Title: Rattus norvegicus Heat shock transcription factor 1 (Hsf1)

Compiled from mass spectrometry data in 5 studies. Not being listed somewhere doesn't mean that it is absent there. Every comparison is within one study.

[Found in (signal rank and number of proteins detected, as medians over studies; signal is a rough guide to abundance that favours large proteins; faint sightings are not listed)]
prostate  no. 1300 of 3900 (1 study)
INS-1E cells  no. 3200 of 10000 (1 study)
neurointermediate lobe of pituitary  no. 5000 of 7400 (2 studies, 4800 to 5300)

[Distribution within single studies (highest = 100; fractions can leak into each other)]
fractions of INS-1E cells: cytoplasm 100, whole 56, membranes 12, nucleus 10

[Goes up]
1 day of differentiation vs undifferentiated myoblasts — membrane-enriched fraction of rat L6 myoblast cell line differentiated into myotubes — 1.5x (n=3)
3 days of differentiation vs undifferentiated myoblasts — membrane-enriched fraction of rat L6 myoblast cell line differentiated into myotubes — 2x (n=3)
7-day myotubes vs undifferentiated myoblasts — membrane-enriched fraction of rat L6 myoblast cell line differentiated into myotubes — 2.3x (n=3)

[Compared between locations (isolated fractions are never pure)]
membrane fraction vs total lysate — Rattus norvegicus INS-1E cells — 5.7x lower (n=3)
nucleus vs total lysate — Rattus norvegicus INS-1E cells — 5.9x lower (n=3)